**Proliferation-associated SNF2-like protein (Hells) in Rattus norvegicus [A0A0G2K7M6]**

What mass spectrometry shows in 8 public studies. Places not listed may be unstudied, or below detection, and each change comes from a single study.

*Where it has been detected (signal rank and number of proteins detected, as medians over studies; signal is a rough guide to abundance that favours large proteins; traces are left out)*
- Sertoli cells — rank 1100 of 4400 (1 study)
- astrocytes — rank 1400 of 3700 (1 study)
- INS-1 cells — rank 2500 of 5000 (1 study)
- RCS cells — rank 2200 of 3400 (1 study)
- INS-1E cells — rank 4000 of 10000 (1 study)
- R28 cells — rank 2600 of 4200 (1 study)
- spermatids — rank 2800 of 4200 (1 study)

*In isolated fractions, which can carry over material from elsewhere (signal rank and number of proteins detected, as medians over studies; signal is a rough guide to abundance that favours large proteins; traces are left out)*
- INS-1E cells, nucleus — rank 1200 of 9300 (1 study)

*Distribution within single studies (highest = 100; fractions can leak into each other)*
- fractions of INS-1E cells: nucleus 100, membranes 16, whole 13, cytoplasm 3

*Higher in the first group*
- liver microsomal fraction of adult male Wistar rats | morphine (10 mg/kg daily, 10 days) vs saline control | 1.7x (n=3)
- lung tissue of rats | 24 h after oleic acid vs before treatment | 1.7x (n=3)

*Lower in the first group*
- rat RCS chondrosarcoma cells | Torin1 vs untreated, wild type | 2.2x (n=4)

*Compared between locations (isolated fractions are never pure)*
- Rattus norvegicus INS-1E cells | cytoplasm vs total lysate | 4.6x lower (n=3)
- Rattus norvegicus INS-1E cells | nucleus vs total lysate | 6.9x higher (n=3)